**Protein abundance in human SW480 colorectal adenocarcinoma cells transfected with control siRNA (rows 1–481 of 9152)**

SW480 is a human colorectal adenocarcinoma cell line derived from a primary colon tumour and is less differentiated than many other colorectal lines. These cells were transfected with a non-targeting control siRNA and harvested 72 hours later as whole-cell lysates.

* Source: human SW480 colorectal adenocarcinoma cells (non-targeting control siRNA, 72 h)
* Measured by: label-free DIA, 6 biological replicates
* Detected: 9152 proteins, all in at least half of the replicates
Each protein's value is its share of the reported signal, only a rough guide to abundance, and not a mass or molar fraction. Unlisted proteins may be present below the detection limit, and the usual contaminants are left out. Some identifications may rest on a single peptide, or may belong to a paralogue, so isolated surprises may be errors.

H4C1: 1.6%; KRT8: 1%; EEF1A1: 0.95%; ACTB: 0.84%; H2BC21: 0.75%; H2AC4/H2AC25: 0.68%; KRT19: 0.59%; GAPDH: 0.47%; PPIA: 0.44%; TUBA1B: 0.43%; ANXA2: 0.41%; TGM2: 0.39%; H3C1: 0.36%; TUBB4B: 0.35%; KRT18: 0.33%; HSPE1: 0.32%; H2BC18/H2BC9: 0.32%; HSP90AB1: 0.31%; LDHA: 0.29%; ACTN1: 0.28%; AHCY: 0.27%; UBB/UBC: 0.26%; H1-5: 0.26%; RDX: 0.26%; SLC25A5: 0.25%; HSP90AA1: 0.25%; HSPA8: 0.25%; YWHAB: 0.25%.
PKM: 0.24%; NME2: 0.24%; ENO1: 0.24%; RPS27A: 0.24%; H1-3: 0.22%; PFN1: 0.22%; VIM: 0.22%; HSPA1A/HSPA1B: 0.22%; HSPD1: 0.21%; RPS16: 0.2%; TPI1: 0.2%; PRDX6: 0.19%; PRDX1: 0.19%; ANXA6: 0.19%; RPS25: 0.19%; HNRNPA2B1: 0.19%; EIF5A: 0.19%; EIF4A1: 0.19%; LDHB: 0.18%; S100A11: 0.18%; CLTC: 0.18%; TUBB: 0.18%; RAN: 0.18%; CYCS: 0.17%; FLNA: 0.17%; NCL: 0.17%; S100A10: 0.17%; RPS18: 0.17%.
LGALS1: 0.17%; NPM1: 0.16%; RPL27A: 0.16%; RBP1: 0.16%; NFKBIE: 0.16%; GSTP1: 0.16%; CLIC1: 0.15%; VDAC1: 0.15%; HSPA2: 0.15%; MDH2: 0.15%; PABPC1: 0.14%; ALDOA: 0.14%; CFL1: 0.14%; RPS19: 0.14%; CALM1/CALM2/CALM3: 0.14%; TXN: 0.14%; HSPB1: 0.14%; RPS9: 0.14%; ANXA13: 0.14%; ACTN4: 0.14%; RPL7: 0.13%; SLC2A1: 0.13%; RPS13: 0.13%; PHB1: 0.13%; GPI: 0.13%; RPLP2: 0.13%; GSTO1: 0.13%; TUBB2A: 0.13%.
RPL26: 0.13%; RPL27: 0.13%; ATP5F1A: 0.13%; ATP5F1B: 0.13%; RPL7A: 0.13%; ANXA3: 0.13%; MYH9: 0.12%; UPF2: 0.12%; RPS3: 0.12%; RACK1: 0.12%; RPS4X: 0.12%; KATNAL2: 0.12%; EEF1G: 0.12%; DDX5: 0.12%; RPL18: 0.12%; YWHAE: 0.12%; TPM4: 0.12%; TALDO1: 0.12%; PGK1: 0.12%; XRCC5: 0.12%; EEF2: 0.11%; DDX39A: 0.11%; PCBP2: 0.11%; MYL6: 0.11%; RPL14: 0.11%; CSE1L: 0.11%; LMNA: 0.11%; RPS12: 0.11%.
RPL15: 0.11%; ARF3: 0.11%; RPS8: 0.11%; VCP: 0.11%; HNRNPK: 0.11%; ANXA5: 0.11%; RPL6: 0.11%; SOD1: 0.1%; ARF4: 0.1%; CANX: 0.1%; YWHAQ: 0.1%; AHNAK: 0.1%; TAF15: 0.1%; NQO1: 0.1%; PHB2: 0.1%; RAB1B: 0.1%; TKT: 0.1%; PCNA: 0.1%; MYH10: 0.1%; HNRNPA1: 0.1%; ATP1A1: 0.099%; RPSA: 0.099%; STMN1: 0.099%; RPS14: 0.099%; HNRNPD: 0.099%; P4HB: 0.098%; PDIA3: 0.098%; SET: 0.098%.
RPL4: 0.098%; AFAP1: 0.096%; CS: 0.096%; EEF1B2: 0.096%; PSMA1: 0.095%; PTGES3: 0.095%; SLC2A3: 0.094%; PAICS: 0.094%; PCBP1: 0.093%; HSPA5: 0.093%; RPS20: 0.092%; CCT8: 0.092%; FASN: 0.092%; ST13: 0.092%; PPME1: 0.092%; STIP1: 0.091%; RPS2: 0.091%; RPL12: 0.091%; HNRNPC: 0.091%; LRRC59: 0.091%; PTMA: 0.09%; RPL31: 0.089%; PGAM1: 0.089%; FLNB: 0.089%; HMGB1P1: 0.089%; RPL13: 0.088%; CD9: 0.088%; S100A2: 0.088%.
MIF: 0.087%; RPS6: 0.087%; VDAC2: 0.087%; PRKDC: 0.086%; RPL13A: 0.086%; XRCC6: 0.086%; NME1: 0.085%; TFRC: 0.085%; ACTN2: 0.084%; FDPS: 0.084%; RPL23A: 0.084%; SRSF1: 0.084%; TUBA4A: 0.083%; SERPINE1: 0.083%; RPLP0: 0.083%; HNRNPU: 0.083%; HSPA9: 0.083%; S100A4: 0.083%; PRDX2: 0.082%; SLC1A5: 0.081%; RPS21: 0.081%; RUVBL1: 0.081%; SACM1L: 0.081%; RPS3A: 0.08%; CCT6A: 0.08%; DHX9: 0.08%; EEF1D: 0.079%; MDH1: 0.079%.
PSMC5: 0.079%; FAU: 0.079%; EFTUD2: 0.079%; SRSF3: 0.079%; RPL38: 0.078%; COTL1: 0.078%; ALDOC: 0.078%; PPP1CA: 0.078%; ACLY: 0.077%; PA2G4: 0.077%; G6PD: 0.077%; DARS1: 0.077%; EZR: 0.077%; S100A6: 0.077%; SYNCRIP: 0.076%; RPS7: 0.076%; PSMC1: 0.076%; RALY: 0.076%; HMGA1: 0.076%; OLA1: 0.075%; SFPQ: 0.075%; HADHB: 0.075%; H2AZ1/H2AZ2: 0.075%; PSMC2: 0.075%; FKBP4: 0.075%; HMGB3: 0.074%; MT-CO2: 0.074%; CTNNB1: 0.074%.
COX5B: 0.073%; TAGLN2: 0.073%; TXNDC17: 0.073%; PHGDH: 0.073%; RAC1: 0.073%; NAMPT: 0.073%; HNRNPH1: 0.073%; NAT10: 0.073%; RCN1: 0.073%; G3BP1: 0.072%; RPL9: 0.072%; RPL19: 0.072%; TOP2A: 0.072%; RPS5: 0.071%; PARK7: 0.071%; TRIM28: 0.071%; CSTB: 0.07%; HMGB1: 0.07%; CCT7: 0.07%; PPA1: 0.07%; RPL10A: 0.07%; IMPDH2: 0.07%; ATIC: 0.07%; GMPS: 0.07%; HSPH1: 0.07%; YBX1: 0.069%; ACAT2: 0.069%; RPS15A: 0.069%.
PSMD2: 0.069%; PSME1: 0.069%; RPL11: 0.069%; MYL6B: 0.068%; PSMA6: 0.068%; RHOA: 0.068%; PSMA8: 0.067%; CAPN1: 0.067%; RAB5A: 0.067%; PAFAH1B2: 0.067%; APRT: 0.067%; HMGB2: 0.067%; HNRNPDL: 0.067%; UGP2: 0.067%; ILF2: 0.067%; HSP90B1: 0.067%; RPS11: 0.067%; UBE2N: 0.067%; PRDX3: 0.066%; UBE2I: 0.066%; RPL21: 0.066%; RPN1: 0.066%; MTHFD1: 0.066%; TUFM: 0.066%; YWHAZ: 0.066%; CAD: 0.065%; PICK1: 0.065%; ANP32B: 0.065%.
PYGM: 0.065%; RPL22: 0.065%; CCT2: 0.065%; PDIA6: 0.064%; USP14: 0.064%; PGD: 0.064%; DHX30: 0.064%; MAP4: 0.063%; RPL3: 0.063%; NPC2: 0.063%; FEN1: 0.063%; CCT3: 0.063%; H1-2: 0.063%; RAB7A: 0.062%; HNRNPCL3/HNRNPCL1/HNRNPCL4: 0.062%; RNH1: 0.062%; GDI2: 0.062%; SRM: 0.062%; SRSF7: 0.062%; RPL5: 0.062%; TUBB6: 0.062%; LGALS3: 0.062%; C1QBP: 0.061%; RPL10: 0.061%; CCT4: 0.061%; U2AF2: 0.061%; RPS10: 0.061%; RPL8: 0.061%.
PPIB: 0.061%; PRDX5: 0.06%; GLRX3: 0.06%; ACTG1: 0.06%; HNRNPAB: 0.06%; UBE2V1: 0.06%; TOP1: 0.06%; RPL24: 0.06%; ILF3: 0.06%; VCL: 0.06%; FBL: 0.06%; GOT2: 0.06%; CALR: 0.06%; PLEC: 0.059%; SND1: 0.059%; COX4I1: 0.059%; CAPZA1: 0.059%; DDOST: 0.059%; HPRT1: 0.059%; BLVRA: 0.059%; ETF1: 0.059%; LASP1: 0.059%; ARPC4: 0.059%; CORO1B: 0.059%; DBI: 0.059%; ATRX: 0.059%; MYH11: 0.058%; UBA1: 0.058%.
NACA: 0.058%; HSPA4: 0.058%; SLC25A3: 0.058%; APMAP: 0.058%; RPL30: 0.058%; RPS28: 0.057%; RPL18A: 0.057%; RPL29: 0.057%; RPS23: 0.057%; LRPPRC: 0.057%; HNRNPA3: 0.057%; WDR1: 0.057%; PRKCSH: 0.057%; RPL17: 0.057%; NPEPPS: 0.057%; EIF3B: 0.056%; PSMC3: 0.056%; RPL23: 0.056%; LMAN2: 0.056%; PDLIM4: 0.056%; PDCD6IP: 0.056%; RPL34: 0.056%; CCT5: 0.055%; DSTN: 0.055%; GNAI2: 0.055%; RUVBL2: 0.055%; SEPTIN9: 0.055%; ANXA11: 0.055%.
KPNA2: 0.055%; NASP: 0.055%; PARP1: 0.055%; SLC25A6: 0.054%; EIF4G1: 0.054%; NONO: 0.054%; RPL35A: 0.054%; ERP29: 0.054%; SUGT1: 0.053%; RPL36: 0.053%; UBE2M: 0.053%; RAB11A: 0.053%; MKI67: 0.053%; BSG: 0.053%; IDH1: 0.053%; RAD23B: 0.053%; DYNC1H1: 0.053%; RBBP7: 0.052%; ATP1A3: 0.052%; SNRPD3: 0.052%; SNU13: 0.052%; SHMT2: 0.052%; MYL12A: 0.052%; CBX3: 0.052%; GLO1: 0.052%; CNN2: 0.052%; ZYX: 0.052%; PTBP1: 0.052%.
CLTA: 0.052%; GNB2: 0.052%; SAR1B: 0.051%; PSAT1: 0.051%; EIF3C: 0.051%; PLOD1: 0.051%; ACP1: 0.051%; KHDRBS1: 0.051%; ETFB: 0.051%; ESD: 0.051%; H1-0: 0.051%; ETFA: 0.051%; RPLP1: 0.051%; EIF4H: 0.05%; DDX3X: 0.05%; EIF2S1: 0.05%; PSMA4: 0.05%; CACYBP: 0.05%; RPS24: 0.05%; EIF2S3: 0.05%; GLOD4: 0.049%; HNRNPM: 0.049%; CPNE8: 0.049%; SRI: 0.049%; ARHGDIA: 0.049%; PPFIBP1: 0.049%; PSMB6: 0.049%; RPL28: 0.049%.
MAPRE1: 0.049%; ACTA2: 0.048%; YWHAG: 0.048%; SNRPA1: 0.048%; HNRNPF: 0.048%; PSMD13: 0.048%; PCNT: 0.048%; PSMD14: 0.048%; SSRP1: 0.048%; PSMA7: 0.047%; CALU: 0.047%; TPM3: 0.047%; TPT1: 0.047%; HSD17B10: 0.047%; MACROH2A1: 0.047%; TCP1: 0.047%; LMNB2: 0.047%; PSMB1: 0.046%; DEK: 0.046%; PSMC4: 0.046%; NOP2: 0.046%; SFN: 0.046%; CRABP2: 0.046%; S100A13: 0.046%; NAP1L4: 0.046%; PEBP1: 0.046%; TXNDC5: 0.046%; TPD52L2: 0.045%.
EIF5: 0.045%; ATP1B3: 0.045%; MSN: 0.045%; SUB1: 0.045%; SEPTIN7: 0.045%; PDIA4: 0.045%; IQGAP1: 0.045%; RARS1: 0.045%; COPB2: 0.045%; CNP: 0.045%; RPS26: 0.045%; MCM3: 0.044%; CBR1: 0.044%; CAPN2: 0.044%; DDX17: 0.044%; RBMX: 0.044%; HARS1: 0.044%; IPO7: 0.044%; SUMO3: 0.044%; MCM7: 0.043%; SPTAN1: 0.043%; CAP1: 0.043%; RAB6B: 0.043%; TUBA1C: 0.043%; ACADVL: 0.043%; PABPC4: 0.043%; RSL1D1: 0.043%; XRN2: 0.043%.
CAPNS1: 0.043%; ARPC1B: 0.043%; OAT: 0.043%; CBR3: 0.043%; HNRNPR: 0.043%.

Histones, keratins 8, 18 and 19, actin and glycolytic enzymes dominate the list. Vimentin and transglutaminase 2 also rank among the more abundant proteins, which fits the partly mesenchymal character of this line.